# EIF4A3 (Eukaryotic translation initiation factor 4A3) in Canis lupus

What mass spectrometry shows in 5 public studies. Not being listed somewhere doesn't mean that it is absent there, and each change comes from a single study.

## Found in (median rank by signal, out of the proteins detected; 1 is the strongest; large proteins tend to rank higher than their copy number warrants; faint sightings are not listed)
endothelial colony-forming cells [#310 of 7200 (1 study)]
mammary tumor [#510 of 2000 (1 study)]
MDCK cells (Canis lupus familiaris with Influenza A virus) [#930 of 1300 (1 study)]
SI-6 cells (Canis lupus familiaris with Influenza A virus) [#940 of 1300 (1 study)]

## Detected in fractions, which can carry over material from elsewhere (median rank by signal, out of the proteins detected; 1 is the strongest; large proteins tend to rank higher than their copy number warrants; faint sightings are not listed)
dog uterine stromal cells, extracellular vesicles [#550 of 2200 (1 study)]
jejunum, mucus [#780 of 3500 (1 study)]
duodenum, mucus [#770 of 3300 (1 study)]
ileum, mucus [#750 of 3100 (1 study)]
proximal colon, mucus [#840 of 3200 (1 study)]